Rattus norvegicus Enoph1 – Enolase-phosphatase E1 [Q5PPH0]

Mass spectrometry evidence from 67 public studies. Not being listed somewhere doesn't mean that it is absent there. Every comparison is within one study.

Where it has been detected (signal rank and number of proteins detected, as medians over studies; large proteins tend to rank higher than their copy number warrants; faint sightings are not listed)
trigeminal ganglion: rank 300 of 4800 (1 study)
cerebellar white matter: rank 890 of 4900 (1 study)
oligodendrocyte precursor cells: rank 740 of 3400 (1 study)
nucleus accumbens: rank 980 of 5900 (2 studies, 880 to 1100)
spinal cord: rank 960 of 5500 (4 studies, 780 to 1200)
NR8383 cells: rank 1200 of 6000 (1 study)
hippocampus: rank 1100 of 4600 (8 studies, middle half 1100 to 1200)
medial prefrontal cortex: rank 1200 of 4500 (1 study)
spinal dorsal horn: rank 820 of 1700 (1 study)
neocortex: rank 1200 of 3300 (1 study)
cochlea: rank 940 of 2000 (1 study)
cultured neuronal cells: rank 1700 of 6300 (1 study)
brain: rank 1300 of 3200 (9 studies, middle half 900 to 1300)
RCS cells: rank 1300 of 3400 (1 study)
visual cortex: rank 1000 of 1900 (1 study)
heart primordium: rank 2100 of 7200 (1 study)
cerebral cortex: rank 1600 of 3900 (1 study)
lateral septum: rank 1600 of 3800 (1 study)
lung: rank 1900 of 5100 (3 studies, 1700 to 2600)
INS-1E cells: rank 2700 of 10000 (1 study)
cerebellum molecular layer: rank 1900 of 5100 (1 study)
frontal cortex: rank 2100 of 5800 (2 studies)
ovary: rank 1400 of 2400 (1 study)
testis: rank 1600 of 3000 (4 studies, 1200 to 2200)
cardiac fibroblasts: rank 1500 of 2800 (1 study)
INS-1 cells: rank 2100 of 4600 (1 study)
medial amygdala: rank 2100 of 4500 (1 study)
heart left ventricle: rank 2000 of 3900 (1 study)
spermatids: rank 2100 of 4200 (1 study)
spermatocytes: rank 2100 of 4300 (1 study)
cortical neurons: rank 1900 of 3300 (2 studies, 1300 to 2500)
primitive heart tube: rank 2800 of 7100 (1 study)
neurointermediate lobe of pituitary: rank 2900 of 7400 (2 studies, 2700 to 3100)
spleen: rank 1700 of 2600 (1 study)
INS-1 832/13 cells: rank 2000 of 3200 (1 study)
Sertoli cells: rank 2400 of 4400 (1 study)
liver: rank 2300 of 4100 (5 studies, 1700 to 3800)
bone marrow mesenchymal stromal cells: rank 3400 of 7300 (1 study)
cardiomyocytes: rank 2600 of 4000 (3 studies, 1900 to 2900)
PC12 cells: rank 2500 of 3700 (2 studies, 2300 to 2700)
kidney: rank 3500 of 7300 (3 studies, 3000 to 4700)
right ventricle: rank 3100 of 5300 (1 study)
left ventricle: rank 3500 of 5400 (1 study)
heart: rank 3600 of 5500 (4 studies, 2400 to 4600)

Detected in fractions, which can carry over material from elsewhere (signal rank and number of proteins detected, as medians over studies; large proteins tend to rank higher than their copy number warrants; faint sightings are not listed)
prefrontal cortex, cytosol: rank 190 of 1200 (2 studies, 190 to 200)
INS-1E cells, cytoplasm: rank 1300 of 6800 (1 study)

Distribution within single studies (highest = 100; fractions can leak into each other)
brain 100, testis 31, lung 20, spleen 18, down to kidney 9
testis 100, lung 70, kidney 42
fractions of INS-1E cells: cytoplasm 100, whole 31, nucleus 1

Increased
angiotumoroid (tumor cells plus microvascular fragments) vs microvascular fragment spheroid [angiotumoroids of primary rat breast tumor cells co-cultured with adipose-derived microvascular fragments in low-attachment culture vs spheroids of rat adipose-derived microvascular fragments grown in low-attachment culture]: 1.5-fold (n=4)

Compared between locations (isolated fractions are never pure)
brain vs liver [Rattus norvegicus]: 5.7-fold higher (n=3)
cytoplasm vs total lysate [Rattus norvegicus INS-1E cells]: 2.3-fold higher (n=3)
nucleus vs total lysate [Rattus norvegicus INS-1E cells]: 34-fold lower (n=3)
liver vs brain [Rattus norvegicus]: 11-fold lower (n=8, technical repeats)
lung vs kidney [Rattus norvegicus]: 1.5-fold higher (n=4)
testis vs liver, both fresh frozen [Rattus norvegicus]: 4.8-fold higher (n=4)
testis vs kidney [Rattus norvegicus]: 2.5-fold higher (n=4)
testis vs liver [Rattus norvegicus]: 2.7-fold higher (n=3)